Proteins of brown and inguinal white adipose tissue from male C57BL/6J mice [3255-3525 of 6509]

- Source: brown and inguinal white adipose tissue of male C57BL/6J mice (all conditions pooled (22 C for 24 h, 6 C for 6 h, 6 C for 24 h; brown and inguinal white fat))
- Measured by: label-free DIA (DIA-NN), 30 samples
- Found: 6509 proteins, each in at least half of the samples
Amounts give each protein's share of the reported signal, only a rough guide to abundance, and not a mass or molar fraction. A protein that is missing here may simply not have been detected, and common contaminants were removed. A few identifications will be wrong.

[F-actin]-monooxygenase MICAL1 (Mical1) [Q8VDP3]: 24 ppm; CCR4-NOT transcription complex subunit 1 (Cnot1) [Q6ZQ08]: 24 ppm; Nurim (Nrm) [Q8VC65]: 24 ppm; Serine/threonine-protein kinase 25 (Stk25) [Q9Z2W1]: 24 ppm; Complement C1r-A subcomponent (C1ra) [Q8CG16]: 24 ppm; CD2-associated protein (Cd2ap) [Q9JLQ0]: 24 ppm; Collectin-12 (Colec12) [Q8K4Q8]: 24 ppm, seen in 26 of 30; Solute carrier family 25 member 33 (Slc25a33) [Q3TZX3]: 24 ppm; Resistin-like alpha (Retnla) [Q9EP95]: 24 ppm; V-type proton ATPase subunit S1 (Atp6ap1) [Q9R1Q9]: 24 ppm; Mitochondrial adenyl nucleotide antiporter SLC25A24 (Slc25a24) [Q8BMD8]: 24 ppm; Protein furry homolog (Fry) [E9Q8I9]: 24 ppm; RUS family member 1 (Rusf1) [Q91W34]: 24 ppm; Protein O-glucosyltransferase 3 (Poglut3) [G5E897]: 24 ppm; Glycosylphosphatidylinositol-anchored high density lipoprotein-binding protein 1 (Gpihbp1) [Q9D1N2]: 24 ppm; Calcineurin subunit B type 1 (Ppp3r1) [Q63810]: 24 ppm.
Calcium-binding protein 39-like (Cab39l) [Q9DB16]: 24 ppm; Vacuolar protein sorting-associated protein 33A (Vps33a) [Q9D2N9]: 24 ppm; Ras-related protein Rab-33B (Rab33b) [O35963]: 24 ppm; Protocadherin 1 (Pcdh1) [F7BJK1]: 24 ppm; Sperm acrosome-associated protein 5 (Spaca5) [A2AE20]: 24 ppm; mRNA cap guanine-N(7) methyltransferase (Rnmt) [Q9D0L8]: 24 ppm; Actin, cytoplasmic 1 (Actb) [Q3UBQ4]: 24 ppm; KH domain-containing, RNA-binding, signal transduction-associated protein 3 (Khdrbs3) [Q9R226]: 24 ppm; Receptor expression-enhancing protein 6 (Reep6) [Q9JM62]: 24 ppm; Oxysterol-binding protein-related protein 1 (Osbpl1a) [Q91XL9]: 24 ppm; Rho GDP-dissociation inhibitor 2 (Arhgdib) [Q61599]: 24 ppm; NudC domain-containing protein 1 (Nudcd1) [Q6PIP5]: 24 ppm; Endoplasmic reticulum-Golgi intermediate compartment protein 3 (Ergic3) [Q9CQE7]: 24 ppm; [Pyruvate dehydrogenase [acetyl-transferring]]-phosphatase 1, mitochondrial (Pdp1) [Q3UV70]: 24 ppm; Ceramide transfer protein (Cert1) [Q9EQG9]: 24 ppm; Protein SON (Son) [Q9QX47]: 24 ppm.
Lysosomal acid phosphatase (Acp2) [P24638]: 24 ppm; Peptidyl-prolyl cis-trans isomerase E (Ppie) [Q9QZH3]: 24 ppm; Chaperone Ric-8A (Ric8a) [Q3TIR3]: 24 ppm; Myomesin-1 (Myom1) [Q62234]: 24 ppm, seen in 27 of 30; DnaJ homolog subfamily B member 1 (Dnajb1) [Q9QYJ3]: 24 ppm; Protein flightless-1 homolog (Flii) [Q9JJ28]: 24 ppm; Zinc finger Ran-binding domain-containing protein 2 (Zranb2) [Q9R020]: 24 ppm; Caspase-6 (Casp6) [O08738]: 24 ppm; UDP-glucuronosyltransferase (Ugt1a6b) [K9J7B2]: 24 ppm, seen in 27 of 30; Platelet-activating factor acetylhydrolase IB subunit alpha2 (Pafah1b2) [Q61206]: 24 ppm; SNW domain-containing protein 1 (Snw1) [Q9CSN1]: 24 ppm; Heterogeneous nuclear ribonucleoprotein L-like (Hnrnpll) [Q921F4]: 24 ppm; Cytochrome P450 2B10 (Cyp2b10) [P12791]: 24 ppm, seen in 27 of 30; Rab11 family-interacting protein 5 (Rab11fip5) [Q8R361]: 24 ppm; N-alpha-acetyltransferase 30 (Naa30) [Q8CES0]: 24 ppm; Coiled-coil domain-containing protein 127 (Ccdc127) [Q3TC33]: 24 ppm.
CBP80/20-dependent translation initiation factor (Ctif) [Q6PEE2]: 24 ppm; PH-interacting protein (Phip) [Q8VDD9]: 24 ppm; Striatin-3 (Strn3) [Q9ERG2]: 24 ppm; Interferon-inducible double-stranded RNA-dependent protein kinase activator A (Prkra) [Q9WTX2]: 24 ppm; Ras-related protein Rab-22A (Rab22a) [P35285]: 23 ppm; Casein kinase I isoform gamma-3 (Csnk1g3) [Q8C4X2]: 23 ppm; Ubiquitin-conjugating enzyme E2 J1 (Ube2j1) [Q9JJZ4]: 23 ppm; RNA transcription, translation and transport factor protein (RTRAF) [Q9CQE8]: 23 ppm; Dihydropyrimidine dehydrogenase [NADP(+)] (Dpyd) [Q8CHR6]: 23 ppm; FHF complex subunit HOOK interacting protein 2A (Fhip2a) [Q8CDM8]: 23 ppm; Rho GTPase-activating protein 5 (Arhgap5) [P97393]: 23 ppm; Drebrin-like protein (Dbnl) [Q62418]: 23 ppm; WASH complex subunit 2 (Washc2) [Q6PGL7]: 23 ppm; COMM domain-containing protein 3 (Commd3) [Q63829]: 23 ppm; Ribosomal biogenesis protein LAS1L (Las1l) [A2BE28]: 23 ppm; Mevalonate kinase (Mvk) [Q9R008]: 23 ppm.
Probable ATP-dependent RNA helicase DDX46 (Ddx46) [Q569Z5]: 23 ppm; A kinase anchor protein 11 (Akap11) [E9Q777]: 23 ppm; N-acetyltaurine hydrolase (Pter) [Q60866]: 23 ppm; Axin interactor, dorsalization-associated protein (Aida) [Q8C4Q6]: 23 ppm; AP-1 complex subunit gamma-like 2 (Ap1g2) [O88512]: 23 ppm; Caspase-3 (Casp3) [P70677]: 23 ppm; Transcription elongation factor SPT4-A (Supt4h1a/Supt4h1b) [P63271]: 23 ppm; COMM domain-containing protein 10 (Commd10) [Q8JZY2]: 23 ppm; Adrenodoxin, mitochondrial (Fdx1) [P46656]: 23 ppm; (E3-independent) E2 ubiquitin-conjugating enzyme UBE2O (Ube2o) [Q6ZPJ3]: 23 ppm; Superkiller complex protein 3 (Skic3) [F8VPK0]: 23 ppm; Nuclear cap-binding protein subunit 1 (Ncbp1) [Q3UYV9]: 23 ppm; Nuclear pore complex protein Nup155 (Nup155) [Q99P88]: 23 ppm; Lanosterol synthase (Lss) [Q8BLN5]: 23 ppm; Ankyrin-3 (Ank3) [G5E8K5]: 23 ppm; Large ribosomal subunit protein bL32m (Mrpl32) [Q9DCI9]: 23 ppm.
Secernin-3 (Scrn3) [Q3TMH2]: 23 ppm; Protein YIPF3 (Yipf3) [Q3UDR8]: 23 ppm; Myomesin 2 (Myom2) [Q14BI5]: 23 ppm; RNA helicase aquarius (Aqr) [Q8CFQ3]: 23 ppm; Na(+)/H(+) exchange regulatory cofactor NHE-RF1 (Nherf1) [P70441]: 23 ppm; ADP-ribosylation factor-binding protein GGA2 (Gga2) [Q6P5E6]: 23 ppm; Serine/threonine-protein kinase D1 (Prkd1) [Q62101]: 23 ppm; Scavenger receptor class A member 5 (Scara5) [Q8K299]: 23 ppm, seen in 29 of 30; Protein HEG homolog 1 (Heg1) [E9Q7X6]: 23 ppm, seen in 29 of 30; Dual specificity mitogen-activated protein kinase kinase 2 (Map2k2) [Q63932]: 23 ppm; Integrin beta-4 (Itgb4) [A2A863]: 23 ppm; Gap junction alpha-1 protein (Gja1) [P23242]: 23 ppm; Sorting nexin-18 (Snx18) [Q91ZR2]: 23 ppm; Exosome complex exonuclease RRP44 (Dis3) [Q9CSH3]: 23 ppm; Peroxisomal coenzyme A diphosphatase NUDT7 (Nudt7) [Q99P30]: 23 ppm; Immunity related GTPase family D (Ifi47) [A0A1G5SK64]: 23 ppm.
ATP synthase mitochondrial F1 complex assembly factor 1 (Atpaf1) [Q811I0]: 23 ppm; F-box only protein 22 (Fbxo22) [Q78JE5]: 23 ppm; FH1/FH2 domain-containing protein 1 (Fhod1) [Q6P9Q4]: 23 ppm; Glutamate--cysteine ligase catalytic subunit (Gclc) [P97494]: 23 ppm; Sterile alpha motif domain-containing protein 9-like (Samd9l) [Q69Z37]: 23 ppm; Thyroid hormone receptor interactor 11 (Trip11) [E9Q512]: 23 ppm; Tumor protein p53-inducible protein 11 (Trp53i11) [Q4QQM4]: 23 ppm; Calcium homeostasis endoplasmic reticulum protein (Cherp) [Q8CGZ0]: 23 ppm; Ubiquitin conjugation factor E4 B (Ube4b) [Q9ES00]: 23 ppm; Serine/threonine-protein phosphatase 6 regulatory ankyrin repeat subunit B (Ankrd44) [B2RXR6]: 23 ppm; Ubiquitin carboxyl-terminal hydrolase 39 (Usp39) [Q3TIX9]: 23 ppm; Arf-GAP domain and FG repeat-containing protein 1 (Agfg1) [Q8K2K6]: 23 ppm; Anaphase-promoting complex subunit 1 (Anapc1) [P53995]: 23 ppm; Polypyrimidine tract-binding protein 2 (Ptbp2) [Q91Z31]: 23 ppm, seen in 25 of 30; Argininosuccinate synthase (Ass1) [P16460]: 23 ppm; Protein NATD1 (Natd1) [Q9DBW3]: 23 ppm.
Arf-GAP with Rho-GAP domain, ANK repeat and PH domain-containing protein 3 (Arap3) [Q8R5G7]: 23 ppm; Retinol-binding protein 1 (Rbp1) [Q00915]: 23 ppm; Charged multivesicular body protein 5 (Chmp5) [Q9D7S9]: 23 ppm; Glutathione S-transferase Mu 7 (Gstm7) [Q80W21]: 23 ppm; Transmembrane 9 superfamily member 1 (Tm9sf1) [Q9DBU0]: 23 ppm; N-acylneuraminate cytidylyltransferase (Cmas) [Q99KK2]: 23 ppm; Lipase maturation factor 2 (Lmf2) [Q8C3X8]: 23 ppm; Membrane progesterone receptor epsilon (Paqr9) [Q6TCG2]: 23 ppm; Serine/threonine-protein kinase 3 (Stk3) [Q9JI10]: 23 ppm; GPI-anchor transamidase component GPAA1 (Gpaa1) [Q9WTK3]: 23 ppm; Egl nine homolog 1 (Egln1) [Q91YE3]: 23 ppm; Dynein axonemal assembly factor 5 (Dnaaf5) [B9EJR8]: 22 ppm; Protein-tyrosine kinase 2-beta (Ptk2b) [Q9QVP9]: 22 ppm; Arf-GAP with Rho-GAP domain, ANK repeat and PH domain-containing protein 1 (Arap1) [Q4LDD4]: 22 ppm; Thyrotropin receptor (Tshr) [P47750]: 22 ppm; Actin-related protein 10 (Actr10) [Q9QZB7]: 22 ppm.
Dual E2 ubiquitin-conjugating enzyme/E3 ubiquitin-protein ligase BIRC6 (Birc6) [O88738]: 22 ppm; Phosphatidylinositol 4,5-bisphosphate 3-kinase catalytic subunit beta isoform (Pik3cb) [Q8BTI9]: 22 ppm; Ubiquitin-like modifier-activating enzyme 6 (Uba6) [Q8C7R4]: 22 ppm; Transmembrane protein 53 (Tmem53) [Q9D0Z3]: 22 ppm; Polyunsaturated fatty acid 5-lipoxygenase (Alox5) [P48999]: 22 ppm, seen in 29 of 30; Prefoldin subunit 2 (Pfdn2) [O70591]: 22 ppm; Transmembrane protein 245 (Tmem245) [B1AZA5]: 22 ppm; Ufm1-specific protease 2 (Ufsp2) [Q99K23]: 22 ppm; Vacuolar protein sorting-associated protein 53 homolog (Vps53) [Q8CCB4]: 22 ppm; Pentatricopeptide repeat-containing protein 2, mitochondrial (Ptcd2) [Q8R3K3]: 22 ppm; 5'-3' exoribonuclease 2 (Xrn2) [Q9DBR1]: 22 ppm; Lipopolysaccharide-responsive and beige-like anchor protein (Lrba) [Q9ESE1]: 22 ppm; Biotinidase (Btd) [Q8CIF4]: 22 ppm; Mitogen-activated protein kinase 9 (Mapk9) [Q9WTU6]: 22 ppm; Unconventional myosin-XVIIIa (Myo18a) [Q9JMH9]: 22 ppm; Importin subunit alpha-3 (Kpna4) [O35343]: 22 ppm.
Protein scribble homolog (Scrib) [Q80U72]: 22 ppm; BRISC and BRCA1-A complex member 2 (Babam2) [Q8K3W0]: 22 ppm; Lipoyl synthase, mitochondrial (Lias) [Q99M04]: 22 ppm; Receptor expression-enhancing protein 3 (Reep3) [Q99KK1]: 22 ppm; Mannosyl-oligosaccharide 1,2-alpha-mannosidase IA (Man1a1) [P45700]: 22 ppm; CD44 antigen (Cd44) [P15379]: 22 ppm; Arylamine N-acetyltransferase 2 (Nat2) [P50295]: 22 ppm; Plasmalemma vesicle-associated protein (Plvap) [Q91VC4]: 22 ppm; Signal recognition particle receptor subunit alpha (Srpra) [Q9DBG7]: 22 ppm; BTB/POZ domain-containing protein KCTD3 (Kctd3) [Q8BFX3]: 22 ppm; Golgb1 protein (Golgb1) [B2RWW2]: 22 ppm; Acyl-coenzyme A thioesterase MBLAC2 (Mblac2) [Q8BL86]: 22 ppm; Thioredoxin-interacting protein (Txnip) [Q8BG60]: 22 ppm; Thioredoxin domain-containing protein 15 (Txndc15) [Q6P6J9]: 22 ppm; eIF5-mimic protein 1 (Bzw2) [Q2L4X1]: 22 ppm; Cell division cycle 5-like protein (Cdc5l) [Q6A068]: 22 ppm.
Tudor-interacting repair regulator protein (Nudt16l1) [Q8VHN8]: 22 ppm; Putative RNA-binding protein Luc7-like 2 (Luc7l2) [Q7TNC4]: 22 ppm; ELKS/Rab6-interacting/CAST family member 1 (Erc1) [Q99MI1]: 22 ppm; Signal transducing adapter molecule 1 (Stam) [P70297]: 22 ppm; Myosin light chain 3 (Myl3) [P09542]: 22 ppm, seen in 26 of 30; Rho guanine nucleotide exchange factor 17 (Arhgef17) [Q80U35]: 22 ppm; U6 snRNA-associated Sm-like protein LSm4 (Lsm4) [Q9QXA5]: 22 ppm; T-cell-specific guanine nucleotide triphosphate-binding protein 2 (Tgtp2/Tgtp1) [Q3T9E4]: 22 ppm; Epsin-2 (Epn2) [Q8CHU3]: 22 ppm; Liprin-beta-1 (Ppfibp1) [Q8C8U0]: 22 ppm; Vesicle transport protein GOT1B (Golt1b) [Q9CR60]: 22 ppm; Phosphatidylinositol 3,4,5-trisphosphate 3-phosphatase and dual-specificity protein phosphatase PTEN (Pten) [O08586]: 22 ppm; 5'-AMP-activated protein kinase catalytic subunit alpha-2 (Prkaa2) [Q8BRK8]: 22 ppm; Ubiquitin-conjugating enzyme E2 R2 (Ube2r2) [Q6ZWZ2]: 22 ppm; AP2-associated protein kinase 1 (Aak1) [Q3UHJ0]: 22 ppm; Mitochondrial ribosome-associated GTPase 1 (Mtg1) [Q8R2R6]: 22 ppm.
Ferredoxin-2, mitochondrial (Fdx2) [Q9CPW2]: 22 ppm; Kinesin-like protein KIF1B (Kif1b) [Q60575]: 22 ppm; Transmembrane protein 256 (Tmem256) [Q5F285]: 22 ppm; ATPase family gene 2 protein homolog A (Afg2a) [Q3UMC0]: 22 ppm; Tubulin--tyrosine ligase (Ttl) [P38585]: 22 ppm; Echinoderm microtubule-associated protein-like 4 (Eml4) [Q3UMY5]: 22 ppm; Receptor-type tyrosine-protein phosphatase C (Ptprc) [P06800]: 22 ppm, seen in 29 of 30; Dedicator of cytokinesis protein 7 (Dock7) [Q8R1A4]: 22 ppm; Structural maintenance of chromosomes flexible hinge domain-containing protein 1 (Smchd1) [Q6P5D8]: 22 ppm; Histone-arginine methyltransferase CARM1 (Carm1) [Q9WVG6]: 22 ppm; Proline-rich AKT1 substrate 1 (Akt1s1) [Q9D1F4]: 22 ppm; Kinesin-like protein KIF3A (Kif3a) [P28741]: 22 ppm; Ribosomal protein S6 kinase alpha-5 (Rps6ka5) [Q8C050]: 22 ppm; Exportin-5 (Xpo5) [Q924C1]: 22 ppm; Leiomodin-1 (Lmod1) [Q8BVA4]: 22 ppm; WD repeat-containing protein 91 (Wdr91) [Q7TMQ7]: 22 ppm.
Peptidyl-prolyl cis-trans isomerase FKBP10 (Fkbp10) [Q61576]: 22 ppm; Ig-like domain-containing protein (Pvr) [Q8BVF6]: 22 ppm; FAS-associated death domain protein (Fadd) [Q61160]: 22 ppm; Fucose mutarotase (Fuom) [Q8R2K1]: 22 ppm; Synapsin-2 (Syn2) [Q64332]: 22 ppm; Ras association domain-containing protein 8 (Rassf8) [Q8CJ96]: 22 ppm, seen in 24 of 30; ADP-ribosylation factor GTPase-activating protein 1 (Arfgap1) [Q9EPJ9]: 22 ppm; Glucose-fructose oxidoreductase domain-containing protein 2 (Gfod2) [Q9CYH5]: 22 ppm, seen in 29 of 30; Transcription elongation factor, mitochondrial (Tefm) [Q5SSK3]: 22 ppm; Legumain (Lgmn) [O89017]: 22 ppm; Ubiquitin carboxyl-terminal hydrolase 21 (Usp21) [Q9QZL6]: 22 ppm; Leucine-rich repeat-containing protein 57 (Lrrc57) [Q9D1G5]: 22 ppm; Protein phosphatase 1 regulatory subunit 12C (Ppp1r12c) [Q3UMT1]: 22 ppm; Asparaginyl-tRNA synthetase (Nars2) [Q8BGV0]: 22 ppm; Solute carrier family 12 member 4 (Slc12a4) [Q9JIS8]: 22 ppm; Cathepsin F (Ctsf) [Q9R013]: 22 ppm.
Unconventional myosin-Va (Myo5a) [Q99104]: 22 ppm; Large ribosomal subunit protein uL2m (Mrpl2) [Q9D773]: 21 ppm; GMP reductase 2 (Gmpr2) [Q99L27]: 21 ppm; Rho GTPase-activating protein 12 (Arhgap12) [Q8C0D4]: 21 ppm; RNA-binding protein 25 (Rbm25) [B2RY56]: 21 ppm; SPRY domain-containing protein 7 (Spryd7) [Q3TFQ1]: 21 ppm; Nuclear transcription factor Y subunit gamma (Nfyc) [P70353]: 21 ppm; Broad substrate specificity ATP-binding cassette transporter ABCG2 (Abcg2) [Q7TMS5]: 21 ppm; A-kinase anchor protein 13 (Akap13) [E9Q394]: 21 ppm; Syntaxin-binding protein 1 (Stxbp1) [O08599]: 21 ppm; Cytoskeleton-associated protein 5 (Ckap5) [A2AGT5]: 21 ppm; Tuberin (Tsc2) [Q61037]: 21 ppm; Coiled-coil domain-containing protein 69 (Ccdc69) [Q3TCJ8]: 21 ppm; Phosphatidylinositol 4-phosphate 5-kinase type-1 alpha (Pip5k1a) [P70182]: 21 ppm; Switch-associated protein 70 (Swap70) [Q6A028]: 21 ppm; Neutrophil cytosol factor 2 (Ncf2) [O70145]: 21 ppm, seen in 25 of 30.
Rho guanine nucleotide exchange factor 2 (Arhgef2) [Q60875]: 21 ppm; Alpha-amylase 1 (Amy1) [P00687]: 21 ppm; Epidermal growth factor receptor kinase substrate 8 (Eps8) [Q08509]: 21 ppm; Synaptogyrin-1 (Syngr1) [O55100]: 21 ppm; Stimulator of interferon genes protein (Sting1) [Q3TBT3]: 21 ppm; Peptidyl-tRNA hydrolase 2, mitochondrial (Ptrh2) [Q8R2Y8]: 21 ppm; Transforming growth factor-beta receptor-associated protein 1 (Tgfbrap1) [Q3UR70]: 21 ppm, seen in 29 of 30; Phosphatidylcholine-sterol acyltransferase (Lcat) [P16301]: 21 ppm; Vacuole membrane protein 1 (Vmp1) [Q99KU0]: 21 ppm; Lipid droplet-regulating VLDL assembly factor AUP1 (Aup1) [P70295]: 21 ppm; Alpha-ketoglutarate-dependent dioxygenase alkB homolog 3 (Alkbh3) [Q8K1E6]: 21 ppm; CDK5 regulatory subunit-associated protein 3 (Cdk5rap3) [Q99LM2]: 21 ppm; tRNA-dihydrouridine(47) synthase [NAD(P)(+)]-like (Dus3l) [Q91XI1]: 21 ppm; Kinesin-like protein KIF1C (Kif1c) [O35071]: 21 ppm; YTH domain-containing family protein 3 (Ythdf3) [Q8BYK6]: 21 ppm; Tyrosine-protein phosphatase non-receptor type 23 (Ptpn23) [Q6PB44]: 21 ppm.
Phosphoglycerate mutase 2 (Pgam2) [O70250]: 21 ppm, seen in 28 of 30; ATPase inhibitor, mitochondrial (Atp5if1) [O35143]: 21 ppm; Four and a half LIM domains protein 3 (Fhl3) [Q9R059]: 21 ppm; MICAL-like protein 1 (Micall1) [Q8BGT6]: 21 ppm; MOB kinase activator 1B (Mob1b/Mob1a) [Q8BPB0]: 21 ppm; GPI-anchor transamidase component PIGU (Pigu) [Q8K358]: 21 ppm; Histone-lysine N-methyltransferase, H3 lysine-36 specific (Nsd1) [O88491]: 21 ppm; Developmentally-regulated GTP-binding protein 1 (Drg1) [P32233]: 21 ppm; Synaptogyrin-3 (Syngr3) [Q8R191]: 21 ppm; Glutaredoxin-1 (Glrx) [Q9QUH0]: 21 ppm; Galactocerebrosidase (Galc) [P54818]: 21 ppm; Importin-11 (Ipo11) [Q8K2V6]: 21 ppm; Fc receptor, IgG, low affinity IIb (Fcgr2b) [A0A0B4J1G1]: 21 ppm; Acid sphingomyelinase-like phosphodiesterase 3b (Smpdl3b) [P58242]: 21 ppm; HEAT repeat-containing protein 1 (Heatr1) [G3X9B1]: 21 ppm; Sequestosome-1 (Sqstm1) [Q64337]: 21 ppm.
Platelet-activating factor acetylhydrolase 2, cytoplasmic (Pafah2) [Q8VDG7]: 21 ppm; Alpha-(1,6)-fucosyltransferase (Fut8) [Q9WTS2]: 21 ppm; Tuftelin-interacting protein 11 (Tfip11) [Q9ERA6]: 21 ppm; WD40 repeat-containing protein SMU1 (Smu1) [Q3UKJ7]: 21 ppm; Frataxin, mitochondrial (Fxn) [O35943]: 21 ppm; F-box only protein 7 (Fbxo7) [Q3U7U3]: 21 ppm; Mitochondrial import inner membrane translocase subunit TIM14 (Dnajc19) [Q9CQV7]: 21 ppm; Protein zyg-11 homolog B (Zyg11b) [Q3UFS0]: 21 ppm; SNF-related serine/threonine-protein kinase (Snrk) [Q8VDU5]: 21 ppm; Maspardin (Spg21) [Q9CQC8]: 21 ppm; RAS p21 protein activator 1 (Rasa1) [E9PYG6]: 21 ppm; Lysosomal-trafficking regulator (Lyst) [P97412]: 21 ppm; Epiplakin (Eppk1) [Q8R0W0]: 21 ppm; Mitochondrial outer membrane protein SLC25A46 (Slc25a46) [Q9CQS4]: 21 ppm; Receptor-interacting serine/threonine-protein kinase 1 (Ripk1) [Q60855]: 21 ppm.